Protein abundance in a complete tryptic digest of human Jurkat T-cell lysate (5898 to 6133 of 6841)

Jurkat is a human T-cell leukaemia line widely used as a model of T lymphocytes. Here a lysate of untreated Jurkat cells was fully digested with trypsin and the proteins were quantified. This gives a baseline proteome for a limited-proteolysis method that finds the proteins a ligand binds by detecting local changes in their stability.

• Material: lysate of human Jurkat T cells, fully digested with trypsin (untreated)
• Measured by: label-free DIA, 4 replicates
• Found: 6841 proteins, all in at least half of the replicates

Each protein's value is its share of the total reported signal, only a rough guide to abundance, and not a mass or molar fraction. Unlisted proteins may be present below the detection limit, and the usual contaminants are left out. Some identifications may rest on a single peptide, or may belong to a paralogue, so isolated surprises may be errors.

| Rank | Gene | Description | Abundance (ppm) |
| --- | --- | --- | --- |
| 5898 | ARID4A | AT-rich interactive domain-containing protein 4A | 2.8 |
| 5899 | FAM111B | Serine protease FAM111B | 2.8 |
| 5900 | FKBP10 | Peptidyl-prolyl cis-trans isomerase FKBP10 | 2.8 |
| 5901 | PCGF1 | Polycomb group RING finger protein 1 | 2.8 |
| 5902 | CDK5RAP2 | CDK5 regulatory subunit-associated protein 2 | 2.8 |
| 5903 | HYCC2 | Hyccin 2 | 2.8 |
| 5904 | RNF187 | E3 ubiquitin-protein ligase RNF187 | 2.8 |
| 5905 | GPATCH2L | G patch domain-containing protein 2-like | 2.8 |
| 5906 | ZBTB11 | Zinc finger and BTB domain-containing protein 11 | 2.8 |
| 5907 | AP5Z1 | AP-5 complex subunit zeta-1 | 2.8 |
| 5908 | DDX60 | Probable ATP-dependent RNA helicase DDX60 | 2.8 |
| 5909 | BRF2 | Transcription factor IIIB 50 kDa subunit | 2.8 |
| 5910 | TERF1 | Telomeric repeat-binding factor 1 | 2.8 |
| 5911 | RAB44 | Ras-related protein Rab-44 | 2.8 |
| 5912 | UBE2T | Ubiquitin-conjugating enzyme E2 T | 2.8 |
| 5913 | APBA2 | Amyloid-beta A4 precursor protein-binding family A member 2 | 2.8 |
| 5914 | SETX | Probable helicase senataxin | 2.8 |
| 5915 | MECP2 | Methyl-CpG-binding protein 2 | 2.8 |
| 5916 | FBXO33 | F-box only protein 33 | 2.8 |
| 5917 | SCARB1 | Scavenger receptor class B member 1 | 2.8 |
| 5918 | TFB2M | Dimethyladenosine transferase 2, mitochondrial | 2.8 |
| 5919 | NDUFAF2 | NADH dehydrogenase [ubiquinone] 1 alpha subcomplex assembly factor 2 | 2.8 |
| 5920 | RPUSD3 | Mitochondrial mRNA pseudouridine synthase RPUSD3 | 2.7 |
| 5921 | TTC21B | Tetratricopeptide repeat protein 21B | 2.7 |
| 5922 | MAPK7 | Mitogen-activated protein kinase 7 | 2.7 |
| 5923 | IRF2 | Interferon regulatory factor 2 | 2.7 |
| 5924 | FHIP2B | FHF complex subunit HOOK-interacting protein 2B | 2.7 |
| 5925 | PROSER2 | Proline and serine-rich protein 2 | 2.7 |
| 5926 | CDT1 | DNA replication factor Cdt1 | 2.7 |
| 5927 | LEPROTL1 | Leptin receptor overlapping transcript-like 1 | 2.7 |
| 5928 | SRXN1 | Sulfiredoxin-1 | 2.7 |
| 5929 | R3HDM4 | R3H domain-containing protein 4 | 2.7 |
| 5930 | ATG9A | Autophagy-related protein 9A | 2.7 |
| 5931 | MBOAT7 | Membrane-bound acylglycerophosphatidylinositol O-acyltransferase MBOAT7 | 2.7 |
| 5932 | ANTXR2 | Anthrax toxin receptor 2 | 2.7 |
| 5933 | EFCAB7 | EF-hand calcium-binding domain-containing protein 7 | 2.7 |
| 5934 | CACNA2D1 | Voltage-dependent calcium channel subunit alpha-2/delta-1 | 2.7 |
| 5935 | TCF25 | Ribosome quality control complex subunit TCF25 | 2.7 |
| 5936 | ISG20 | Interferon-stimulated gene 20 kDa protein | 2.7 |
| 5937 | MBD4 | Methyl-CpG-binding domain protein 4 | 2.7 |
| 5938 | MYB | Transcriptional activator Myb | 2.7 |
| 5939 | KIF3B | Kinesin-like protein KIF3B | 2.7 |
| 5940 | ICE2 | Little elongation complex subunit 2 | 2.7 |
| 5941 | GNG7 | Guanine nucleotide-binding protein G(I)/G(S)/G(O) subunit gamma-7 | 2.7 |
| 5942 | DCUN1D3 | DCN1-like protein 3 | 2.7 |
| 5943 | RECK | Reversion-inducing cysteine-rich protein with Kazal motifs | 2.7 |
| 5944 | SPTLC2 | Serine palmitoyltransferase 2 | 2.6 |
| 5945 | SENP7 | Sentrin-specific protease 7 | 2.6 |
| 5946 | STARD7 | StAR-related lipid transfer protein 7, mitochondrial | 2.6 |
| 5947 | SDHAF2 | Succinate dehydrogenase assembly factor 2, mitochondrial | 2.6 |
| 5948 | EXOG | Nuclease EXOG, mitochondrial | 2.6 |
| 5949 | IGFBP2 | Insulin-like growth factor-binding protein 2 | 2.6 |
| 5950 | KDM6A | Lysine-specific demethylase 6A | 2.6 |
| 5951 | NCOA1 | Nuclear receptor coactivator 1 | 2.6 |
| 5952 | NPAT | Protein NPAT | 2.6 |
| 5953 | ACAD10 | Acyl-CoA dehydrogenase family member 10 | 2.6 |
| 5954 | RIC1 | Guanine nucleotide exchange factor subunit RIC1 | 2.6 |
| 5955 | ZNF746 | Zinc finger protein 746 | 2.6 |
| 5956 | DTX2 | Probable E3 ubiquitin-protein ligase DTX2 | 2.6 |
| 5957 | ECT2 | Protein ECT2 | 2.6 |
| 5958 | MTCL1 | Microtubule cross-linking factor 1 | 2.6 |
| 5959 | ZCRB1 | Zinc finger CCHC-type and RNA-binding motif-containing protein 1 | 2.6 |
| 5960 | AGAP1 | Arf-GAP with GTPase, ANK repeat and PH domain-containing protein 1 | 2.6 |
| 5961 | KMT2B | Histone-lysine N-methyltransferase 2B | 2.6 |
| 5962 | POLRMT | DNA-directed RNA polymerase, mitochondrial | 2.6 |
| 5963 | TTC38 | Tetratricopeptide repeat protein 38 | 2.6 |
| 5964 | PARP14 | Protein mono-ADP-ribosyltransferase PARP14 | 2.6 |
| 5965 | MRPL14 | Large ribosomal subunit protein uL14m | 2.6 |
| 5966 | MTHFSD | Methenyltetrahydrofolate synthase domain-containing protein | 2.6 |
| 5967 | RAB33B | Ras-related protein Rab-33B | 2.6 |
| 5968 | TP53I11 | Tumor protein p53-inducible protein 11 | 2.6 |
| 5969 | AGGF1 | Angiogenic factor with G patch and FHA domains 1 | 2.6 |
| 5970 | APBA1 | Amyloid-beta A4 precursor protein-binding family A member 1 | 2.6 |
| 5971 | HMGN1 | Non-histone chromosomal protein HMG-14 | 2.6 |
| 5972 | B4GAT1 | Beta-1,4-glucuronyltransferase 1 | 2.6 |
| 5973 | FBXO6 | F-box only protein 6 | 2.5 |
| 5974 | CYB5A | Cytochrome b5 | 2.5 |
| 5975 | VPS13B | Intermembrane lipid transfer protein VPS13B | 2.5 |
| 5976 | NADK | NAD kinase | 2.5 |
| 5977 | ECE1 | Endothelin-converting enzyme 1 | 2.5 |
| 5978 | PTPN22 | Tyrosine-protein phosphatase non-receptor type 22 | 2.5 |
| 5979 | APOBEC3F | DNA dC->dU-editing enzyme APOBEC-3F | 2.5 |
| 5980 | PIP5K1C | Phosphatidylinositol 4-phosphate 5-kinase type-1 gamma | 2.5 |
| 5981 | ILRUN | Protein ILRUN | 2.5 |
| 5982 | TJP2 | Tight junction protein 2 | 2.5 |
| 5983 | EYA3 | Protein phosphatase EYA3 | 2.5 |
| 5984 | NAB2 | NGFI-A-binding protein 2 | 2.5 |
| 5985 | POLI | DNA polymerase iota | 2.5 |
| 5986 | UBE2E3 | Ubiquitin-conjugating enzyme E2 E3 | 2.5 |
| 5987 | PCYOX1L | Prenylcysteine oxidase 1-like | 2.5 |
| 5988 | TFEB | Transcription factor EB | 2.5 |
| 5989 | CNDP1 | Beta-Ala-His dipeptidase | 2.5 |
| 5990 | CCDC77 | Coiled-coil domain-containing protein 77 | 2.5 |
| 5991 | APOBEC3B | DNA dC->dU-editing enzyme APOBEC-3B | 2.5 |
| 5992 | SAMSN1 | SAM domain-containing protein SAMSN-1 | 2.5 |
| 5993 | IGF1R | Insulin-like growth factor 1 receptor | 2.5 |
| 5994 | MPLKIP | M-phase-specific PLK1-interacting protein | 2.5 |
| 5995 | CLU | Clusterin | 2.5 |
| 5996 | CABIN1 | Calcineurin-binding protein cabin-1 | 2.5 |
| 5997 | ZFAND6 | AN1-type zinc finger protein 6 | 2.5 |
| 5998 | CCNT2 | Cyclin-T2 | 2.4 |
| 5999 | CCDC88C | Protein Daple | 2.4 |
| 6000 | POT1 | Protection of telomeres protein 1 | 2.4 |
| 6001 | SH2B1 | SH2B adapter protein 1 | 2.4 |
| 6002 | SOWAHC | Ankyrin repeat domain-containing protein SOWAHC | 2.4 |
| 6003 | IBTK | Inhibitor of Bruton tyrosine kinase | 2.4 |
| 6004 | CASP8AP2 | CASP8-associated protein 2 | 2.4 |
| 6005 | NAT9 | Alpha/beta-tubulin-N-acetyltransferase 9 | 2.4 |
| 6006 | MCEE | Methylmalonyl-CoA epimerase, mitochondrial | 2.4 |
| 6007 | ARHGAP10 | Rho GTPase-activating protein 10 | 2.4 |
| 6008 | TIMM23 | Mitochondrial import inner membrane translocase subunit Tim23 | 2.4 |
| 6009 | RLIG1 | RNA ligase 1 | 2.4 |
| 6010 | AS3MT | Arsenite methyltransferase | 2.4 |
| 6011 | BCS1L | Mitochondrial chaperone BCS1 | 2.4 |
| 6012 | DROSHA | Ribonuclease 3 | 2.4 |
| 6013 | WARS2 | Tryptophan--tRNA ligase, mitochondrial | 2.4 |
| 6014 | C1orf174 | UPF0688 protein C1orf174 | 2.4 |
| 6015 | TYK2 | Non-receptor tyrosine-protein kinase TYK2 | 2.4 |
| 6016 | EPPK1 | Epiplakin | 2.4 |
| 6017 | BCAP29 | B-cell receptor-associated protein 29 | 2.4 |
| 6018 | KLHL7 | Kelch-like protein 7 | 2.4 |
| 6019 | GRN | Progranulin | 2.3 |
| 6020 | AUP1 | Lipid droplet-regulating VLDL assembly factor AUP1 | 2.3 |
| 6021 | SNX7 | Sorting nexin-7 | 2.3 |
| 6022 | CHD6 | Chromodomain-helicase-DNA-binding protein 6 | 2.3 |
| 6023 | GALNT1 | Polypeptide N-acetylgalactosaminyltransferase 1 | 2.3 |
| 6024 | LMAN2L | VIP36-like protein | 2.3 |
| 6025 | SEPTIN10 | Septin-10 | 2.3 |
| 6026 | ISCA1 | Iron-sulfur cluster assembly 1 homolog, mitochondrial | 2.3 |
| 6027 | HIP1 | Huntingtin-interacting protein 1 | 2.3 |
| 6028 | MORC2 | ATPase MORC2 | 2.3 |
| 6029 | SHQ1 | Protein SHQ1 homolog | 2.3 |
| 6030 | ZDHHC18 | Palmitoyltransferase ZDHHC18 | 2.3 |
| 6031 | FAM200C | Protein FAM200C | 2.3 |
| 6032 | AKAP11 | A-kinase anchor protein 11 | 2.3 |
| 6033 | CACNB3 | Voltage-dependent L-type calcium channel subunit beta-3 | 2.3 |
| 6034 | INO80C | INO80 complex subunit C | 2.3 |
| 6035 | RTTN | Rotatin | 2.3 |
| 6036 | RC3H1 | Roquin-1 | 2.3 |
| 6037 | ERAL1 | GTPase Era, mitochondrial | 2.3 |
| 6038 | CDKN1C | Cyclin-dependent kinase inhibitor 1C | 2.3 |
| 6039 | SRBD1 | S1 RNA-binding domain-containing protein 1 | 2.3 |
| 6040 | MRTFA | Myocardin-related transcription factor A | 2.3 |
| 6041 | AMN1 | Protein AMN1 homolog | 2.3 |
| 6042 | NAGLU | Alpha-N-acetylglucosaminidase | 2.3 |
| 6043 | ANKRD16 | Ankyrin repeat domain-containing protein 16 | 2.3 |
| 6044 | SNX24 | Sorting nexin-24 | 2.3 |
| 6045 | FIGNL1 | Fidgetin-like protein 1 | 2.3 |
| 6046 | MARVELD1 | MARVEL domain-containing protein 1 | 2.3 |
| 6047 | AZI2 | 5-azacytidine-induced protein 2 | 2.3 |
| 6048 | WASL | Actin nucleation-promoting factor WASL | 2.2 |
| 6049 | STX17 | Syntaxin-17 | 2.2 |
| 6050 | ADAT1 | tRNA-specific adenosine deaminase 1 | 2.2 |
| 6051 | CNN3 | Calponin-3 | 2.2 |
| 6052 | ARSB | Arylsulfatase B | 2.2 |
| 6053 | ZNF264 | Zinc finger protein 264 | 2.2 |
| 6054 | HECA | Headcase protein homolog | 2.2 |
| 6055 | WIZ | Protein Wiz | 2.2 |
| 6056 | RNF216 | E3 ubiquitin-protein ligase RNF216 | 2.2 |
| 6057 | ZNHIT3 | Zinc finger HIT domain-containing protein 3 | 2.2 |
| 6058 | SLC39A9 | Zinc transporter ZIP9 | 2.2 |
| 6059 | DAPK3 | Death-associated protein kinase 3 | 2.2 |
| 6060 | RGS3 | Regulator of G-protein signaling 3 | 2.2 |
| 6061 | CENPC | Centromere protein C | 2.2 |
| 6062 | ZSWIM8 | Zinc finger SWIM domain-containing protein 8 | 2.2 |
| 6063 | CLEC16A | Protein CLEC16A | 2.2 |
| 6064 | SVBP | Small vasohibin-binding protein | 2.2 |
| 6065 | DPP10 | Inactive dipeptidyl peptidase 10 | 2.2 |
| 6066 | TECPR2 | Tectonin beta-propeller repeat-containing protein 2 | 2.2 |
| 6067 | TDRKH | Tudor and KH domain-containing protein | 2.2 |
| 6068 | RBL2 | Retinoblastoma-like protein 2 | 2.2 |
| 6069 | SLC39A1 | Zinc transporter ZIP1 | 2.2 |
| 6070 | C2orf69 | Mitochondrial protein C2orf69 | 2.2 |
| 6071 | TRPV2 | Transient receptor potential cation channel subfamily V member 2 | 2.2 |
| 6072 | ALKBH1 | Nucleic acid dioxygenase ALKBH1 | 2.2 |
| 6073 | SLC30A1 | Proton-coupled zinc antiporter SLC30A1 | 2.2 |
| 6074 | HMGXB4 | HMG domain-containing protein 4 | 2.2 |
| 6075 | PLEKHG4 | Puratrophin-1 | 2.2 |
| 6076 | MICU2 | Calcium uptake protein 2, mitochondrial | 2.2 |
| 6077 | MSH3 | DNA mismatch repair protein Msh3 | 2.1 |
| 6078 | DCAF6 | DDB1- and CUL4-associated factor 6 | 2.1 |
| 6079 | C7orf25 | UPF0415 protein C7orf25 | 2.1 |
| 6080 | ENTPD6 | Ectonucleoside triphosphate diphosphohydrolase 6 | 2.1 |
| 6081 | CLGN | Calmegin | 2.1 |
| 6082 | ATRX | Transcriptional regulator ATRX | 2.1 |
| 6083 | KANSL2 | KAT8 regulatory NSL complex subunit 2 | 2.1 |
| 6084 | DDX28 | Probable ATP-dependent RNA helicase DDX28 | 2.1 |
| 6085 | SZT2 | KICSTOR complex protein SZT2 | 2.1 |
| 6086 | LSM11 | U7 snRNA-associated Sm-like protein LSm11 | 2.1 |
| 6087 | TSPAN2 | Tetraspanin-2 | 2.1 |
| 6088 | KRT8 | Keratin, type II cytoskeletal 8 | 2.1 |
| 6089 | NUCB1 | Nucleobindin-1 | 2.1 |
| 6090 | BBS9 | Protein PTHB1 | 2.1 |
| 6091 | NFIX | Nuclear factor 1 X-type | 2.1 |
| 6092 | MIA3 | Transport and Golgi organization protein 1 homolog | 2.1 |
| 6093 | ZDHHC13 | Palmitoyltransferase ZDHHC13 | 2.1 |
| 6094 | GRAMD4 | GRAM domain-containing protein 4 | 2.1 |
| 6095 | STRADA | STE20-related kinase adapter protein alpha | 2.1 |
| 6096 | MYO1C | Unconventional myosin-Ic | 2.1 |
| 6097 | RESF1 | Retroelement silencing factor 1 | 2.1 |
| 6098 | NOL12 | Nucleolar protein 12 | 2.1 |
| 6099 | YIPF5 | Protein YIPF5 | 2.1 |
| 6100 | PDE1A | Dual specificity calcium/calmodulin-dependent 3',5'-cyclic nucleotide phosphodiesterase 1A | 2 |
| 6101 | MTFMT | Methionyl-tRNA formyltransferase, mitochondrial | 2 |
| 6102 | RCN3 | Reticulocalbin-3 | 2 |
| 6103 | USP1 | Ubiquitin carboxyl-terminal hydrolase 1 | 2 |
| 6104 | RNF149 | E3 ubiquitin-protein ligase RNF149 | 2 |
| 6105 | TRAF4 | TNF receptor-associated factor 4 | 2 |
| 6106 | SLC12A7 | Solute carrier family 12 member 7 | 2 |
| 6107 | MEAK7 | MTOR-associated protein MEAK7 | 2 |
| 6108 | TYSND1 | Peroxisomal leader peptide-processing protease | 2 |
| 6109 | BCOR | BCL-6 corepressor | 2 |
| 6110 | MRPL42 | Large ribosomal subunit protein mL42 | 2 |
| 6111 | ZCCHC9 | Zinc finger CCHC domain-containing protein 9 | 2 |
| 6112 | TMEM9B | Transmembrane protein 9B | 2 |
| 6113 | CR2 | Complement receptor type 2 | 2 |
| 6114 | SHKBP1 | SH3KBP1-binding protein 1 | 2 |
| 6115 | CREBBP | CREB-binding protein | 2 |
| 6116 | MICAL3 | [F-actin]-monooxygenase MICAL3 | 2 |
| 6117 | SPECC1L | Cytospin-A | 2 |
| 6118 | TXNRD2 | Thioredoxin reductase 2, mitochondrial | 2 |
| 6119 | TAMM41 | Phosphatidate cytidylyltransferase, mitochondrial | 2 |
| 6120 | SH3BP5 | SH3 domain-binding protein 5 | 2 |
| 6121 | SPHK1 | Sphingosine kinase 1 | 2 |
| 6122 | ABHD12 | Lysophosphatidylserine lipase ABHD12 | 2 |
| 6123 | PTTG1/PTTG2 | Securin | 2 |
| 6124 | CENPE | Centromere-associated protein E | 1.9 |
| 6125 | GOLGA5 | Golgin subfamily A member 5 | 1.9 |
| 6126 | MTERF3 | Transcription termination factor 3, mitochondrial | 1.9 |
| 6127 | IFITM1/IFITM3/IFITM2 | Interferon-induced transmembrane protein 1 | 1.9 |
| 6128 | ITGA1 | Integrin alpha-1 | 1.9 |
| 6129 | FAM234B | Protein FAM234B | 1.9 |
| 6130 | S100A11 | Protein S100-A11 | 1.9 |
| 6131 | PHACTR2 | Phosphatase and actin regulator 2 | 1.9 |
| 6132 | RECQL4 | ATP-dependent DNA helicase Q4 | 1.9 |
| 6133 | RXRA | Retinoic acid receptor RXR-alpha | 1.9 |